== Actin-like protein 7B (Actl7b) in Rattus norvegicus [Q4QR76] ==

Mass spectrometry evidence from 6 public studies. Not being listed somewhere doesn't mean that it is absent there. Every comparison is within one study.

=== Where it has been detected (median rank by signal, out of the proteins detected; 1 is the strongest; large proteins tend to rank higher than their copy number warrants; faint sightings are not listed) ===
- spermatids [rank 470 of 4200 (1 study)]
- testis [rank 440 of 3000 (4 studies, 300 to 620)]
- spermatocytes [rank 710 of 4300 (1 study)]
- Sertoli cells [rank 1800 of 4400 (1 study)]

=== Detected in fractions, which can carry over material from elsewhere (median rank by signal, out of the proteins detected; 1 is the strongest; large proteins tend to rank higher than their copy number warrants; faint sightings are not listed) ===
- spermatids, manchette [rank 220 of 1700 (1 study)]

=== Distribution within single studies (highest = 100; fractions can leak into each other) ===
- testis 100

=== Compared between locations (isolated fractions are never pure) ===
- Rattus norvegicus; testis vs liver, both fresh frozen: quantified only in testis frozen (n=4)
- Rattus norvegicus; testis vs kidney: quantified only in testis (n=4)